## Trypanosoma cruzi Tc00.1047053504423.30 (Flagellar attachment zone protein 1 conserved domain-containing protein) [Q4CYL3]

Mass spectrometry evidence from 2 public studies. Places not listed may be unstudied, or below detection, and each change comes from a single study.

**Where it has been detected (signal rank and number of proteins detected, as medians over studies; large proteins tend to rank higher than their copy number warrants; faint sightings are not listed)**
- epimastigotes — rank 160 of 7500 (1 study)
- trypomastigotes — rank 160 of 3400 (1 study)
- amastigotes — rank 210 of 4700 (1 study)
- cultured cells — rank 790 of 1900 (1 study)